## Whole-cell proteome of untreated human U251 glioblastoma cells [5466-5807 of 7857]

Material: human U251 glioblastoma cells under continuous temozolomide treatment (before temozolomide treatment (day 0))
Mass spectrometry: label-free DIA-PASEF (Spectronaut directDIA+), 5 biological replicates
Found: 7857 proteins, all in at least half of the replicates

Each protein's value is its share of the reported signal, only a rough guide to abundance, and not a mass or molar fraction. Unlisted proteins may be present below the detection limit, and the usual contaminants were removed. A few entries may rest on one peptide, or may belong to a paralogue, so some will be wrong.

gene_name,protein_id,description,abundance (ppm),detected_in
BET1L,Q9NYM9,BET1-like protein,11,5/5
PEX11B,O96011,Peroxisomal membrane protein 11B,11,5/5
CHN1,P15882,N-chimaerin,11,5/5
TRMU,O75648,Mitochondrial tRNA-specific 2-thiouridylase 1,11,5/5
PLSCR3,Q9NRY6,Phospholipid scramblase 3,11,5/5
TCP11L1,Q9NUJ3,T-complex protein 11-like protein 1,11,5/5
METTL13,Q8N6R0,eEF1A lysine and N-terminal methyltransferase,11,5/5
DEPTOR,Q8TB45,DEP domain-containing mTOR-interacting protein,11,5/5
CKAP2L,Q8IYA6,Cytoskeleton-associated protein 2-like,11,5/5
H6PD,O95479,GDH/6PGL endoplasmic bifunctional protein,11,5/5
MTMR1,Q13613,Phosphatidylinositol-3-phosphate phosphatase MTMR1,11,5/5
HEMK2,Q9Y5N5,Methyltransferase HEMK2,11,5/5
ALAS1,P13196,"5-aminolevulinate synthase, non-specific, mitochondrial",11,5/5
DES,P17661,Desmin,11,5/5
TEX2,Q8IWB9,Testis-expressed protein 2,11,5/5
ANKRD27,Q96NW4,Ankyrin repeat domain-containing protein 27,11,5/5
PHAF1,Q9BSU1,Phagosome assembly factor 1,11,5/5
RXRB,P28702,Retinoic acid receptor RXR-beta,11,5/5
TMEM50B,P56557,Transmembrane protein 50B,11,5/5
NSD1,Q96L73,"Histone-lysine N-methyltransferase, H3 lysine-36 specific",11,5/5
TRAPPC9,Q96Q05,Trafficking protein particle complex subunit 9,11,5/5
RSBN1,Q5VWQ0,Lysine-specific demethylase 9,11,5/5
DCAF10,Q5QP82,DDB1- and CUL4-associated factor 10,11,5/5
WDR62,O43379,WD repeat-containing protein 62,11,5/5
TECPR1,Q7Z6L1,Tectonin beta-propeller repeat-containing protein 1,11,5/5
ADGRA3,Q8IWK6,Adhesion G protein-coupled receptor A3,11,5/5
ELF1,P32519,ETS-related transcription factor Elf-1,11,5/5
CLASRP,Q8N2M8,CLK4-associating serine/arginine rich protein,11,5/5
AEBP2,Q6ZN18,Zinc finger protein AEBP2,11,5/5
PEAK1,Q9H792,Inactive tyrosine-protein kinase PEAK1,11,5/5
AGFG2,O95081,Arf-GAP domain and FG repeat-containing protein 2,11,5/5
NSD3,Q9BZ95,Histone-lysine N-methyltransferase NSD3,11,5/5
C8orf82,Q6P1X6,UPF0598 protein C8orf82,11,5/5
INO80,Q9ULG1,Chromatin-remodeling ATPase INO80,11,5/5
MGA,Q8IWI9,MAX gene-associated protein,11,5/5
RMC1,Q96DM3,Regulator of MON1-CCZ1 complex,11,5/5
QSOX1,O00391,Sulfhydryl oxidase 1,11,5/5
C4A/C4B,P0C0L4,Complement C4-A,11,5/5
NFXL1,Q6ZNB6,NF-X1-type zinc finger protein NFXL1,11,5/5
ADAMTS16,Q8TE57,A disintegrin and metalloproteinase with thrombospondin motifs 16,11,5/5
GNPDA2,Q8TDQ7,Glucosamine-6-phosphate deaminase 2,11,5/5
DRAP1,Q14919,Dr1-associated corepressor,11,5/5
MIF4GD,A9UHW6,MIF4G domain-containing protein,11,5/5
PNO1,Q9NRX1,RNA-binding protein PNO1,11,5/5
PRKD1,Q15139,Serine/threonine-protein kinase D1,11,5/5
MXRA7,P84157,Matrix-remodeling-associated protein 7,11,5/5
C7orf25,Q9BPX7,UPF0415 protein C7orf25,11,5/5
MAGI1,Q96QZ7,"Membrane-associated guanylate kinase, WW and PDZ domain-containing protein 1",11,5/5
TGFBR1,P36897,TGF-beta receptor type-1,11,5/5
UFSP2,Q9NUQ7,Ufm1-specific protease 2,11,5/5
MTERF4,Q7Z6M4,"Transcription termination factor 4, mitochondrial",11,5/5
BAK1,Q16611,Bcl-2 homologous antagonist/killer,11,5/5
SAAL1,Q96ER3,Protein SAAL1,11,5/5
XPA,P23025,DNA repair protein complementing XP-A cells,11,5/5
ARL15,Q9NXU5,ADP-ribosylation factor-like protein 15,11,4/5
PAN3,Q58A45,PAN2-PAN3 deadenylation complex subunit PAN3,11,5/5
SDHD,O14521,"Succinate dehydrogenase [ubiquinone] cytochrome b small subunit, mitochondrial",11,5/5
TAOK3,Q9H2K8,Serine/threonine-protein kinase TAO3,11,5/5
PHF1,O43189,PHD finger protein 1,11,5/5
SMAP2,Q8WU79,Stromal membrane-associated protein 2,11,5/5
USP33,Q8TEY7,Ubiquitin carboxyl-terminal hydrolase 33,11,5/5
ASAP2,O43150,"Arf-GAP with SH3 domain, ANK repeat and PH domain-containing protein 2",11,5/5
TOP3B,O95985,DNA topoisomerase 3-beta-1,11,5/5
MSANTD2,Q6P1R3,Myb/SANT-like DNA-binding domain-containing protein 2,11,5/5
NLRC3,Q7RTR2,NLR family CARD domain-containing protein 3,11,5/5
GSE1,Q14687,Genetic suppressor element 1,11,5/5
TMEM184C,Q9NVA4,Transmembrane protein 184C,11,5/5
BLOC1S2,Q6QNY1,Biogenesis of lysosome-related organelles complex 1 subunit 2,11,5/5
GALK2,Q01415,N-acetylgalactosamine kinase,11,4/5
C3orf38,Q5JPI3,Uncharacterized protein C3orf38,11,5/5
KIF13A,Q9H1H9,Kinesin-like protein KIF13A,11,5/5
TEFM,Q96QE5,"Transcription elongation factor, mitochondrial",11,5/5
CTNNAL1,Q9UBT7,Alpha-catulin,11,5/5
GUF1,Q8N442,"Translation factor GUF1, mitochondrial",11,5/5
NSUN5,Q96P11,28S rRNA (cytosine-C(5))-methyltransferase,11,5/5
STIM2,Q9P246,Stromal interaction molecule 2,11,5/5
TRAPPC11,Q7Z392,Trafficking protein particle complex subunit 11,11,5/5
TXNDC11,Q6PKC3,Thioredoxin domain-containing protein 11,11,5/5
ARL6,Q9H0F7,ADP-ribosylation factor-like protein 6,11,5/5
BUB1,O43683,Mitotic checkpoint serine/threonine-protein kinase BUB1,11,5/5
WFS1,O76024,Wolframin,11,5/5
TAF12,Q16514,Transcription initiation factor TFIID subunit 12,11,5/5
RETSAT,Q6NUM9,"All-trans-retinol 13,14-reductase",11,5/5
GLRX5,Q86SX6,"Glutaredoxin-related protein 5, mitochondrial",11,5/5
WDR37,Q9Y2I8,WD repeat-containing protein 37,11,5/5
CEP350,Q5VT06,Centrosome-associated protein 350,10,5/5
IDUA,P35475,Alpha-L-iduronidase,10,5/5
PPP1R21,Q6ZMI0,Protein phosphatase 1 regulatory subunit 21,10,5/5
HIKESHI,Q53FT3,Protein Hikeshi,10,5/5
FILIP1L,Q4L180,Filamin A-interacting protein 1-like,10,5/5
MAU2,Q9Y6X3,MAU2 chromatid cohesion factor homolog,10,5/5
GATM,P50440,"Glycine amidinotransferase, mitochondrial",10,5/5
MCMDC2,Q4G0Z9,Minichromosome maintenance domain-containing protein 2,10,5/5
NDEL1,Q9GZM8,Nuclear distribution protein nudE-like 1,10,5/5
THOC7,Q6I9Y2,THO complex subunit 7,10,5/5
ENGASE,Q8NFI3,Cytosolic endo-beta-N-acetylglucosaminidase,10,5/5
CDCA2,Q69YH5,Cell division cycle-associated protein 2,10,5/5
ZNF668,Q96K58,Zinc finger protein 668,10,5/5
NUFIP1,Q9UHK0,FMR1-interacting protein NUFIP1,10,5/5
WDR45,Q9Y484,WD repeat domain phosphoinositide-interacting protein 4,10,5/5
ASDURF,L0R819,ASNSD1 upstream open reading frame protein,10,5/5
BTN2A1,Q7KYR7,Butyrophilin subfamily 2 member A1,10,5/5
SLC45A1,Q9Y2W3,Proton-associated sugar transporter A,10,5/5
GATAD1,Q8WUU5,GATA zinc finger domain-containing protein 1,10,5/5
SLC30A5,Q8TAD4,Proton-coupled zinc antiporter SLC30A5,10,5/5
UBXN2B,Q14CS0,UBX domain-containing protein 2B,10,5/5
AP3S2,P59780,AP-3 complex subunit sigma-2,10,5/5
MPP2,Q14168,MAGUK p55 subfamily member 2,10,5/5
DHX32,Q7L7V1,Putative pre-mRNA-splicing factor ATP-dependent RNA helicase DHX32,10,5/5
ZNF655,Q8N720,Zinc finger protein 655,10,5/5
NFATC2IP,Q8NCF5,NFATC2-interacting protein,10,5/5
SRSF8,Q9BRL6,Serine/arginine-rich splicing factor 8,10,5/5
DCBLD2,Q96PD2,"Discoidin, CUB and LCCL domain-containing protein 2",10,5/5
HSPA2,P54652,Heat shock-related 70 kDa protein 2,10,4/5
FOXJ3,Q9UPW0,Forkhead box protein J3,10,5/5
C5orf24,Q7Z6I8,UPF0461 protein C5orf24,10,5/5
PBX2,P40425,Pre-B-cell leukemia transcription factor 2,10,5/5
ERCC8,Q13216,DNA excision repair protein ERCC-8,10,5/5
SLX9,Q9NSI2,Ribosome biogenesis protein SLX9 homolog,10,5/5
PIP4P2,Q8N4L2,"Type 2 phosphatidylinositol 4,5-bisphosphate 4-phosphatase",10,5/5
TMEM237,Q96Q45,Transmembrane protein 237,10,5/5
ARMC10,Q8N2F6,Armadillo repeat-containing protein 10,10,5/5
ACAA1,P09110,"3-ketoacyl-CoA thiolase, peroxisomal",10,5/5
NAA38,Q9BRA0,"N-alpha-acetyltransferase 38, NatC auxiliary subunit",10,5/5
DCLK2,Q8N568,Serine/threonine-protein kinase DCLK2,10,5/5
BUD31,P41223,Protein BUD31 homolog,10,5/5
SSH3,Q8TE77,Protein phosphatase Slingshot homolog 3,10,5/5
EXOC6,Q8TAG9,Exocyst complex component 6,10,5/5
PYGO2,Q9BRQ0,Pygopus homolog 2,10,5/5
OVCA2,Q8WZ82,Esterase OVCA2,10,5/5
DHRS7B,Q6IAN0,Dehydrogenase/reductase SDR family member 7B,10,5/5
MCOLN1,Q9GZU1,Mucolipin-1,10,5/5
RANBP6,O60518,Ran-binding protein 6,10,5/5
BOLA3,Q53S33,BolA-like protein 3,10,5/5
B4GALT7,Q9UBV7,"Beta-1,4-galactosyltransferase 7",10,5/5
SKI,P12755,Ski oncogene,10,5/5
B4GALT5,O43286,"Beta-1,4-galactosyltransferase 5",10,5/5
HSD17B11,Q8NBQ5,Estradiol 17-beta-dehydrogenase 11,10,5/5
SPG7,Q9UQ90,Mitochondrial inner membrane m-AAA protease component paraplegin,10,5/5
UNC119,Q13432,Protein unc-119 homolog A,10,5/5
PAG1,Q9NWQ8,Phosphoprotein associated with glycosphingolipid-enriched microdomains 1,10,5/5
AKT1S1,Q96B36,Proline-rich AKT1 substrate 1,10,5/5
RAPGEF2,Q9Y4G8,Rap guanine nucleotide exchange factor 2,10,5/5
PLXND1,Q9Y4D7,Plexin-D1,10,5/5
ZNG1F/ZNG1C/ZNG1E,Q4V339,Zinc-regulated GTPase metalloprotein activator 1F,10,5/5
CDCA3,Q99618,Cell division cycle-associated protein 3,10,5/5
SRBD1,Q8N5C6,S1 RNA-binding domain-containing protein 1,10,5/5
PSMC3IP,Q9P2W1,Homologous-pairing protein 2 homolog,10,5/5
MED13,Q9UHV7,Mediator of RNA polymerase II transcription subunit 13,10,5/5
TMBIM1,Q969X1,Protein lifeguard 3,10,5/5
CELF2,O95319,CUGBP Elav-like family member 2,10,5/5
FARS2,O95363,"Phenylalanine--tRNA ligase, mitochondrial",10,5/5
MAP2K6,P52564,Dual specificity mitogen-activated protein kinase kinase 6,10,5/5
INTS8,Q75QN2,Integrator complex subunit 8,10,5/5
TTC21B,Q7Z4L5,Tetratricopeptide repeat protein 21B,10,5/5
DCP1B,Q8IZD4,mRNA-decapping enzyme 1B,10,5/5
ADGRL3,Q9HAR2,Adhesion G protein-coupled receptor L3,10,5/5
SDE2,Q6IQ49,Splicing regulator SDE2,10,5/5
TRIM5,Q9C035,Tripartite motif-containing protein 5,10,5/5
TNS2,Q63HR2,Tensin-2,10,5/5
BBLN,Q9BUW7,Bublin coiled-coil protein,10,5/5
ZNF792,Q3KQV3,Zinc finger protein 792,10,5/5
FAM107B,Q9H098,Protein FAM107B,10,5/5
GTPBP2,Q9BX10,GTP-binding protein 2,10,5/5
FBXO11,Q86XK2,F-box only protein 11,10,5/5
LARP1B,Q659C4,La-related protein 1B,10,5/5
P3H2,Q8IVL5,Prolyl 3-hydroxylase 2,10,5/5
LENG9,Q96B70,Leukocyte receptor cluster member 9,10,5/5
PIGM,Q9H3S5,"GPI alpha-1,4-mannosyltransferase I, catalytic subunit",10,5/5
GNA14,O95837,Guanine nucleotide-binding protein subunit alpha-14,10,5/5
TMEM167A,Q8TBQ9,Protein kish-A,10,5/5
TUT1,Q9H6E5,Speckle targeted PIP5K1A-regulated poly(A) polymerase,10,5/5
SMG9,Q9H0W8,Nonsense-mediated mRNA decay factor SMG9,10,5/5
EXT2,Q93063,Exostosin-2,10,5/5
ENTPD6,O75354,Ectonucleoside triphosphate diphosphohydrolase 6,10,5/5
WRAP73,Q9P2S5,WD repeat-containing protein WRAP73,10,5/5
TSEN34,Q9BSV6,tRNA-splicing endonuclease subunit Sen34,10,5/5
ITFG2,Q969R8,KICSTOR complex protein ITFG2,10,5/5
IFT52,Q9Y366,Intraflagellar transport protein 52 homolog,10,5/5
USP20,Q9Y2K6,Ubiquitin carboxyl-terminal hydrolase 20,10,5/5
ABHD13,Q7L211,Protein ABHD13,10,5/5
MACO1,Q8N5G2,Macoilin,10,5/5
FAM3A,P98173,Protein FAM3A,10,5/5
RELL1,Q8IUW5,RELT-like protein 1,10,5/5
RSRC1,Q96IZ7,Serine/Arginine-related protein 53,10,5/5
VPS41,P49754,Vacuolar protein sorting-associated protein 41 homolog,10,5/5
HAUS1,Q96CS2,HAUS augmin-like complex subunit 1,10,5/5
DYNLT1,P63172,Dynein light chain Tctex-type 1,10,5/5
CDK7,P50613,Cyclin-dependent kinase 7,10,5/5
BECN1,Q14457,Beclin-1,9.9,5/5
PCGF6,Q9BYE7,Polycomb group RING finger protein 6,9.9,5/5
SYVN1,Q86TM6,E3 ubiquitin-protein ligase synoviolin,9.9,5/5
SERAC1,Q96JX3,Protein SERAC1,9.9,5/5
TINAGL1,Q9GZM7,Tubulointerstitial nephritis antigen-like,9.9,5/5
TRIM3,O75382,Tripartite motif-containing protein 3,9.9,5/5
METTL26,Q96S19,Methyltransferase-like 26,9.9,5/5
PTPRA,P18433,Receptor-type tyrosine-protein phosphatase alpha,9.9,5/5
GSDME,O60443,Gasdermin-E,9.9,5/5
RNF121,Q9H920,E3 ubiquitin ligase RNF121,9.9,5/5
UBQLN2,Q9UHD9,Ubiquilin-2,9.9,5/5
ARL14EP,Q8N8R7,ARL14 effector protein,9.9,5/5
PPP4R3B,Q5MIZ7,Serine/threonine-protein phosphatase 4 regulatory subunit 3B,9.9,5/5
VMA12,Q8N511,Vacuolar ATPase assembly protein VMA12,9.8,5/5
MTMR12,Q9C0I1,Myotubularin-related protein 12,9.8,5/5
EIF4E2,O60573,Eukaryotic translation initiation factor 4E type 2,9.8,5/5
SUV39H1,O43463,Histone-lysine N-methyltransferase SUV39H1,9.8,5/5
RNF14,Q9UBS8,E3 ubiquitin-protein ligase RNF14,9.8,5/5
DMAC2L,Q99766,"ATP synthase subunit s, mitochondrial",9.8,5/5
USP3,Q9Y6I4,Ubiquitin carboxyl-terminal hydrolase 3,9.8,5/5
PTGR3,Q8N4Q0,Prostaglandin reductase 3,9.8,5/5
ANTKMT,Q9BQD7,Adenine nucleotide translocase lysine N-methyltransferase,9.8,5/5
PDZD8,Q8NEN9,PDZ domain-containing protein 8,9.8,5/5
TMEM63B,Q5T3F8,Mechanosensitive cation channel TMEM63B,9.8,5/5
MFSD1,Q9H3U5,Lysosomal dipeptide transporter MFSD1,9.8,5/5
CGN,Q9P2M7,Cingulin,9.8,5/5
TRAPPC2L,Q9UL33,Trafficking protein particle complex subunit 2-like protein,9.8,5/5
CABIN1,Q9Y6J0,Calcineurin-binding protein cabin-1,9.8,5/5
MYLK,Q15746,"Myosin light chain kinase, smooth muscle",9.8,5/5
SENP2,Q9HC62,Sentrin-specific protease 2,9.8,5/5
ZHX1,Q9UKY1,Zinc fingers and homeoboxes protein 1,9.8,5/5
CRTC1,Q6UUV9,CREB-regulated transcription coactivator 1,9.8,5/5
MAPRE3,Q9UPY8,Microtubule-associated protein RP/EB family member 3,9.8,5/5
PHF19,Q5T6S3,PHD finger protein 19,9.8,5/5
TFDP1,Q14186,Transcription factor Dp-1,9.8,5/5
NPEPL1,Q8NDH3,Probable aminopeptidase NPEPL1,9.7,5/5
BPHL,Q86WA6,Serine hydrolase BPHL,9.7,5/5
RTKN,Q9BST9,Rhotekin,9.7,5/5
TXNIP,Q9H3M7,Thioredoxin-interacting protein,9.7,5/5
TRAPPC10,P48553,Trafficking protein particle complex subunit 10,9.7,5/5
VPS11,Q9H270,Vacuolar protein sorting-associated protein 11 homolog,9.7,5/5
MED21,Q13503,Mediator of RNA polymerase II transcription subunit 21,9.7,5/5
VPS51,Q9UID3,Vacuolar protein sorting-associated protein 51 homolog,9.7,5/5
RBM3,P98179,RNA-binding protein 3,9.7,5/5
TDP1,Q9NUW8,Tyrosyl-DNA phosphodiesterase 1,9.7,5/5
RAB30,Q15771,Ras-related protein Rab-30,9.7,5/5
PACS1,Q6VY07,Phosphofurin acidic cluster sorting protein 1,9.7,5/5
MINDY1,Q8N5J2,Ubiquitin carboxyl-terminal hydrolase MINDY-1,9.7,5/5
TMEM161A,Q9NX61,Transmembrane protein 161A,9.7,5/5
IBTK,Q9P2D0,Inhibitor of Bruton tyrosine kinase,9.7,5/5
RSAD1,Q9HA92,"Radical S-adenosyl methionine domain-containing protein 1, mitochondrial",9.7,5/5
APBB1,O00213,Amyloid beta precursor protein binding family B member 1,9.7,5/5
STK16,O75716,Serine/threonine-protein kinase 16,9.7,5/5
COQ7,Q99807,"NADPH-dependent 3-demethoxyubiquinone 3-hydroxylase, mitochondrial",9.7,5/5
GSTM4,Q03013,Glutathione S-transferase Mu 4,9.7,5/5
WDCP,Q9H6R7,WD repeat and coiled-coil-containing protein,9.7,5/5
AMMECR1,Q9Y4X0,Nuclear protein AMMECR1,9.7,5/5
PIGO,Q8TEQ8,"GPI ethanolamine phosphate transferase 3, catalytic subunit",9.6,5/5
ANKRD40,Q6AI12,Ankyrin repeat domain-containing protein 40,9.6,5/5
MUL1,Q969V5,Mitochondrial ubiquitin ligase activator of NFKB 1,9.6,5/5
EEPD1,Q7L9B9,Endonuclease/exonuclease/phosphatase family domain-containing protein 1,9.6,5/5
GGCX,P38435,Vitamin K-dependent gamma-carboxylase,9.6,5/5
ACBD5,Q5T8D3,Acyl-CoA-binding domain-containing protein 5,9.6,5/5
DPY19L4,Q7Z388,Probable C-mannosyltransferase DPY19L4,9.6,5/5
NDUFAF8,A1L188,NADH dehydrogenase [ubiquinone] 1 alpha subcomplex assembly factor 8,9.6,5/5
SUPT4H1,P63272,Transcription elongation factor SPT4,9.6,5/5
DMXL1,Q9Y485,DmX-like protein 1,9.6,5/5
APH1A,Q96BI3,Gamma-secretase subunit APH-1A,9.6,5/5
KDM4C,Q9H3R0,Lysine-specific demethylase 4C,9.6,5/5
PLD1,Q13393,Phospholipase D1,9.6,5/5
ARID4A,P29374,AT-rich interactive domain-containing protein 4A,9.6,5/5
LOX,P28300,Protein-lysine 6-oxidase,9.6,5/5
PXK,Q7Z7A4,PX domain-containing protein kinase-like protein,9.6,5/5
ASRGL1,Q7L266,Isoaspartyl peptidase/L-asparaginase,9.6,5/5
WDR81,Q562E7,WD repeat-containing protein 81,9.6,5/5
PLCD1,P51178,"1-phosphatidylinositol 4,5-bisphosphate phosphodiesterase delta-1",9.6,5/5
RTEL1,Q9NZ71,Regulator of telomere elongation helicase 1,9.6,5/5
SLFN5,Q08AF3,Schlafen family member 5,9.6,5/5
DSN1,Q9H410,Kinetochore-associated protein DSN1 homolog,9.6,5/5
SNX8,Q9Y5X2,Sorting nexin-8,9.6,5/5
RIN1,Q13671,Ras and Rab interactor 1,9.5,5/5
MITF,O75030,Microphthalmia-associated transcription factor,9.5,5/5
FZD2,Q14332,Frizzled-2,9.5,5/5
CACUL1,Q86Y37,CDK2-associated and cullin domain-containing protein 1,9.5,5/5
DCLK1,O15075,Serine/threonine-protein kinase DCLK1,9.5,5/5
ARID2,Q68CP9,AT-rich interactive domain-containing protein 2,9.5,5/5
NFX1,Q12986,Transcriptional repressor NF-X1,9.5,5/5
UBAP1,Q9NZ09,Ubiquitin-associated protein 1,9.5,5/5
BRMS1L,Q5PSV4,Breast cancer metastasis-suppressor 1-like protein,9.5,5/5
SNX21,Q969T3,Sorting nexin-21,9.5,5/5
HIVEP2,P31629,Transcription factor HIVEP2,9.5,4/5
RAB24,Q969Q5,Ras-related protein Rab-24,9.5,5/5
NME4,O00746,"Nucleoside diphosphate kinase, mitochondrial",9.5,5/5
BCOR,Q6W2J9,BCL-6 corepressor,9.5,4/5
POC1A,Q8NBT0,POC1 centriolar protein homolog A,9.5,5/5
PAXBP1,Q9Y5B6,PAX3- and PAX7-binding protein 1,9.5,5/5
TAF5L,O75529,TAF5-like RNA polymerase II p300/CBP-associated factor-associated factor 65 kDa subunit 5L,9.5,5/5
TBC1D1,Q86TI0,TBC1 domain family member 1,9.4,5/5
LETMD1,Q6P1Q0,LETM1 domain-containing protein 1,9.4,5/5
DPP8,Q6V1X1,Dipeptidyl peptidase 8,9.4,5/5
DMXL2,Q8TDJ6,DmX-like protein 2,9.4,5/5
MCM3AP,O60318,Germinal-center associated nuclear protein,9.4,5/5
DHRS13,Q6UX07,Dehydrogenase/reductase SDR family member 13,9.4,5/5
KRAS,P01116,GTPase KRas,9.4,5/5
OGFOD3,Q6PK18,2-oxoglutarate and iron-dependent oxygenase domain-containing protein 3,9.4,5/5
CCDC97,Q96F63,Coiled-coil domain-containing protein 97,9.4,5/5
WDFY2,Q96P53,WD repeat and FYVE domain-containing protein 2,9.4,5/5
KIN,O60870,DNA/RNA-binding protein KIN17,9.4,5/5
SLC38A1,Q9H2H9,Sodium-coupled neutral amino acid symporter 1,9.4,5/5
PMS1,P54277,PMS1 protein homolog 1,9.4,5/5
NDUFC2,O95298,NADH dehydrogenase [ubiquinone] 1 subunit C2,9.4,5/5
ASIC1,P78348,Acid-sensing ion channel 1,9.4,5/5
SESN3,P58005,Sestrin-3,9.4,5/5
CTDSP1,Q9GZU7,Carboxy-terminal domain RNA polymerase II polypeptide A small phosphatase 1,9.4,5/5
GZF1,Q9H116,GDNF-inducible zinc finger protein 1,9.4,5/5
PDE4DIP,Q5VU43,Myomegalin,9.4,5/5
HAUS3,Q68CZ6,HAUS augmin-like complex subunit 3,9.4,5/5
RBSN,Q9H1K0,Rabenosyn-5,9.4,5/5
FBXO4,Q9UKT5,F-box only protein 4,9.4,5/5
TSEN2,Q8NCE0,tRNA-splicing endonuclease subunit Sen2,9.4,5/5
TAOK2,Q9UL54,Serine/threonine-protein kinase TAO2,9.4,5/5
GPR39,O43194,G-protein coupled receptor 39,9.4,5/5
FBXL15,Q9H469,F-box/LRR-repeat protein 15,9.4,5/5
BABAM1,Q9NWV8,BRISC and BRCA1-A complex member 1,9.4,5/5
OSTM1,Q86WC4,Osteopetrosis-associated transmembrane protein 1,9.4,5/5
UEVLD,Q8IX04,Ubiquitin-conjugating enzyme E2 variant 3,9.4,5/5
ERCC2,P18074,General transcription and DNA repair factor IIH helicase subunit XPD,9.3,5/5
NAA30,Q147X3,N-alpha-acetyltransferase 30,9.3,5/5
ZEB1,P37275,Zinc finger E-box-binding homeobox 1,9.3,5/5
MAN2C1,Q9NTJ4,Alpha-mannosidase 2C1,9.3,5/5
DERA,Q9Y315,Deoxyribose-phosphate aldolase,9.3,5/5
POLR2J/POLR2J2/POLR2J3,P52435,DNA-directed RNA polymerase II subunit RPB11-a,9.3,5/5
RPUSD2,Q8IZ73,Pseudouridylate synthase RPUSD2,9.3,5/5
AP1G2,O75843,AP-1 complex subunit gamma-like 2,9.3,5/5
HLA-E,P13747,"HLA class I histocompatibility antigen, alpha chain E",9.3,5/5
DHRS4L1/DHRS4,P0CG22,Putative dehydrogenase/reductase SDR family member 4-like 1,9.3,5/5
CAPN5,O15484,Calpain-5,9.3,5/5
AJUBA,Q96IF1,LIM domain-containing protein ajuba,9.3,5/5
PIBF1,Q8WXW3,Progesterone-induced-blocking factor 1,9.2,5/5
ZNF732/ZNF595/ZNF519,B4DXR9,Zinc finger protein 732,9.2,5/5
HCFC2,Q9Y5Z7,Host cell factor 2,9.2,5/5
PDLIM3,Q53GG5,PDZ and LIM domain protein 3,9.2,5/5
MTFR1,Q15390,Mitochondrial fission regulator 1,9.2,5/5
PRORP,O15091,Mitochondrial ribonuclease P catalytic subunit,9.2,5/5
GALNT17,Q6IS24,Polypeptide N-acetylgalactosaminyltransferase 17,9.2,5/5
TRIM11,Q96F44,E3 ubiquitin-protein ligase TRIM11,9.2,5/5
RFX3,P48380,Transcription factor RFX3,9.2,5/5
UBASH3B,Q8TF42,Ubiquitin-associated and SH3 domain-containing protein B,9.2,5/5
SIVA1,O15304,Apoptosis regulatory protein Siva,9.2,5/5
MYL1/MYL3,P05976,"Myosin light chain 1/3, skeletal muscle isoform",9.2,5/5
HLA-H,P01893,"Putative HLA class I histocompatibility antigen, alpha chain H",9.2,5/5
ATP7A,Q04656,Copper-transporting ATPase 1,9.2,5/5
DOCK4,Q8N1I0,Dedicator of cytokinesis protein 4,9.2,5/5